Transketolase, central and C-terminal (Sedoheptulose-7-phosphate:D-glyceraldehyde-3-phosphate glycolaldehydetransferase) (tkt'), Clostridioides difficile

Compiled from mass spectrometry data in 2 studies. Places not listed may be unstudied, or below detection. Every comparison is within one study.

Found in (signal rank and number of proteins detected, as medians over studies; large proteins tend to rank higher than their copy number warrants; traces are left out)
- cultured cells (Clostridioides difficile with Agathobacter rectalis)  #53 of 1700 (1 study)
- cultured cells  #120 of 1900 (1 study)

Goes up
- co-culture with Agathobacter rectalis vs mono-culture [Clostridioides difficile 630 grown anaerobically in mGAM medium]: 2.3x (n=4)

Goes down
- spores vs vegetative cells [spores of Clostridioides difficile 630 vs vegetative cells of Clostridioides difficile 630 grown in culture]: 2.3x (n=3)